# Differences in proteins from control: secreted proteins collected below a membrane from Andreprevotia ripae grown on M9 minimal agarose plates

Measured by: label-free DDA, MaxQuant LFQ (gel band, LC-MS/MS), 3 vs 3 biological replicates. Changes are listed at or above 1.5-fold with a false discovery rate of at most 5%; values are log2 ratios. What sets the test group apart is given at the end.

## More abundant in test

| id | description | log2 fold change | consistent replicates |
| --- | --- | --- | --- |
| IGB42_04177 | sn-glycerol-3-phosphate-binding periplasmic protein UgpB precursor | +11.2 | 3/3 |
| IGB42_04172 | Carbohydrate binding domain protein | +9.7 | 3/3 |
| IGB42_03109 | Neisseria PilC protein | +8.6 | 3/3 |
| IGB42_02427 | Chitinase C precursor | +7.7 | 3/3 |
| IGB42_00475 | Glycosyl hydrolase family 10 | +7.2 | 3/3 |
| IGB42_00616 | Chitinase C precursor | +7.0 | 3/3 |
| IGB42_00846 | Chitinase class I | +6.6 | 3/3 |
| IGB42_01679 | Chitodextrinase precursor | +6.2 | 3/3 |
| IGB42_00611 | Chitinase D precursor | +5.7 | 3/3 |
| IGB42_00614 | Exochitinase 1 precursor | +5.7 | 3/3 |
| IGB42_01442 | Chitinase A1 precursor | +5.6 | 3/3 |
| IGB42_00136 | Chitinase A1 precursor | +5.3 | 3/3 |
| IGB42_02746 | Chitinase A1 precursor | +5.2 | 3/3 |
| IGB42_00276 | 6-phosphogluconolactonase | +5.0 | 3/3 |
| IGB42_02575 | Peptidyl-prolyl cis-trans isomerase cyp18 | +4.8 | 3/3 |
| IGB42_04228 | Chaperone protein DnaK | +3.8 | 3/3 |
| IGB42_03916 | HDOD domain protein | +3.6 | 3/3 |
| IGB42_02521 | Glucosamine kinase GspK | +3.5 | 3/3 |
| IGB42_02523 | sn-glycerol-3-phosphate-binding periplasmic protein UgpB precursor | +3.5 | 3/3 |
| IGB42_00610 | Chitinase A1 precursor | +3.4 | 3/3 |
| IGB42_01282 | Elongation factor Ts | +3.4 | 3/3 |
| IGB42_00612 | Chitinase D precursor | +3.2 | 3/3 |
| IGB42_03094 | hypothetical protein | +3.2 | 3/3 |
| IGB42_04226 | Isocitrate lyase | +3.0 | 3/3 |
| IGB42_04192 | Adenylate kinase | +2.9 | 3/3 |
| IGB42_03781 | Pyrroline-5-carboxylate reductase | +2.6 | 3/3 |
| IGB42_03288 | Dihydrolipoyl dehydrogenase | +2.6 | 3/3 |
| IGB42_02524 | putative ABC transporter-binding protein precursor | +2.5 | 3/3 |
| IGB42_02868 | Carbamoyl-phosphate synthase large chain | +2.4 | 3/3 |
| IGB42_01070 | 2,3,4,5-tetrahydropyridine-2,6-dicarboxylate N-succinyltransferase | +2.4 | 3/3 |
| IGB42_01355 | Chemotaxis protein CheY | +2.4 | 3/3 |
| IGB42_03592 | hypothetical protein | +2.2 | 3/3 |
| IGB42_02776 | Fumarylpyruvate hydrolase | +2.2 | 3/3 |
| IGB42_00691 | Transcriptional regulatory protein YycF | +2.2 | 3/3 |
| IGB42_02867 | Carbamoyl-phosphate synthase small chain | +2.1 | 3/3 |
| IGB42_02702 | Phosphoglycerate kinase | +2.0 | 3/3 |
| IGB42_00509 | Acetyl-CoA acetyltransferase | +2.0 | 3/3 |
| IGB42_00022 | putative parvulin-type peptidyl-prolyl cis-trans isomerase precursor | +1.8 | 3/3 |
| IGB42_03841 | Putative glucose-6-phosphate 1-epimerase | +1.7 | 3/3 |

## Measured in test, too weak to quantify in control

| gene or accession | protein name | replicates detected |
| --- | --- | --- |
| IGB42_03148 | putative bifunctional chitinase/lysozyme precursor | 3/3 |
| IGB42_04176 | D-allose-binding periplasmic protein precursor | 3/3 |
| IGB42_00165 | Chitinase class I | 3/3 |
| IGB42_00241 | Chitinase A1 precursor | 3/3 |
| IGB42_03657 | Iron-regulated protein A precursor | 3/3 |
| IGB42_01743 | Chitodextrinase precursor | 3/3 |
| IGB42_01338 | Flagellar assembly factor FliW | 3/3 |
| IGB42_02036 | Chitodextrinase precursor | 3/3 |
| IGB42_03652 | Membrane-bound lytic murein transglycosylase C precursor | 3/3 |
| IGB42_00946 | Endoglucanase E precursor | 3/3 |

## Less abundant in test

| gene or accession | protein name | log2 fold change | consistent replicates |
| --- | --- | --- | --- |
| IGB42_01452 | hypothetical protein | -7.5 | 2/2 |
| IGB42_02287 | hypothetical protein | -5.5 | 2/2 |
| IGB42_01916 | Osmotically-inducible protein Y precursor | -5.0 | 3/3 |
| IGB42_03817 | Chitodextrinase precursor | -4.2 | 2/2 |
| IGB42_01734 | Ketol-acid reductoisomerase | -4.0 | 3/3 |
| IGB42_01109 | Hemin transport protein HemS | -4.0 | 3/3 |
| IGB42_02285 | Pyridoxamine 5-phosphate oxidase | -3.2 | 3/3 |
| IGB42_02681 | 3-dehydroquinate dehydratase | -3.1 | 3/3 |
| IGB42_03316 | Phosphomethylpyrimidine synthase | -2.9 | 3/3 |
| IGB42_01697 | Catalase HPII | -2.7 | 3/3 |
| IGB42_00747 | UDP-N-acetylglucosamine 1-carboxyvinyltransferase | -2.7 | 3/3 |
| IGB42_02435 | 50S ribosomal protein L33 | -2.7 | 2/2 |
| IGB42_00552 | Bifunctional polymyxin resistance protein ArnA | -2.5 | 3/3 |
| IGB42_01302 | Aspartate--tRNA ligase | -2.5 | 3/3 |
| IGB42_03503 | D-alanine aminotransferase | -2.4 | 3/3 |
| IGB42_01754 | Type IV pilus biogenesis and competence protein PilQ precursor | -2.2 | 3/3 |
| IGB42_03804 | hypothetical protein | -2.0 | 3/3 |
| IGB42_00479 | UDP-N-acetyl-D-glucosamine 6-dehydrogenase | -1.9 | 3/3 |

The comparison: alpha-chitin vs glucose as sole carbon source, 13 days. Andreprevotia ripae, a chitinolytic bacterium of the Chromobacteriaceae from an anthill, was grown for 13 days on M9 minimal agarose plates with 1% alpha-chitin or 1% glucose as the only carbon source. Proteins that diffused through a membrane beneath the colonies were sampled from the lower agarose layer. The material contains secreted enzymes but also many intracellular proteins from leakage or lysis.

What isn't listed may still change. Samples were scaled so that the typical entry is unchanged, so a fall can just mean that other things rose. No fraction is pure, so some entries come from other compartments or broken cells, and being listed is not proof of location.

Chitinases of families GH18 and GH19, chitodextrinases and a carbohydrate-binding-module protein dominate the proteins higher on chitin, together with glucosamine kinase, which handles a chitin-derived sugar. The proteins lower on chitin are a mixed group, including the osmotically inducible protein OsmY, catalase HPII and several biosynthetic enzymes. By 13 days the cultures are old, so some differences may reflect growth stage as well as carbon source.